## C4B63_23g230, Putative intraflagellar transport protein C3, Trypanosoma cruzi

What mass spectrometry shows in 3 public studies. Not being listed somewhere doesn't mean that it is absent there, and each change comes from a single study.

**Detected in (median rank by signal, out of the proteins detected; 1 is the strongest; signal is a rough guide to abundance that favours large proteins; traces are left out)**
  cultured cells | rank 540 of 3200 (1 study)
  cultured cells (Trypanosoma cruzi with Rattus norvegicus) | rank 680 of 3100 (1 study)
  trypomastigotes | rank 960 of 2300 (1 study)

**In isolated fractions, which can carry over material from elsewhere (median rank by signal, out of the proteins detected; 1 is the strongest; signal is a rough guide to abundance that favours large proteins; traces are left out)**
  cultured cells, soluble fraction | rank 390 of 2000 (1 study)